FtsK/SpoIIIE family protein (BT_4334) in Bacteroides thetaiotaomicron

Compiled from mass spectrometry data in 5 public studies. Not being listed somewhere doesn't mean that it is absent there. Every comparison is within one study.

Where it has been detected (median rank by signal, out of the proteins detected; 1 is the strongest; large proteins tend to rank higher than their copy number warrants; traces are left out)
- cultured cells [#900 of 1900 (4 studies, 900 to 910)]
- cultured cells (Bacteroides thetaiotaomicron with Agathobacter rectalis) [#1000 of 2000 (1 study)]

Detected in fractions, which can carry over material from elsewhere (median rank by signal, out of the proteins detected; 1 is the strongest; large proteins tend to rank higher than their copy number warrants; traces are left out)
- cultured cells, membranes [#310 of 3200 (1 study)]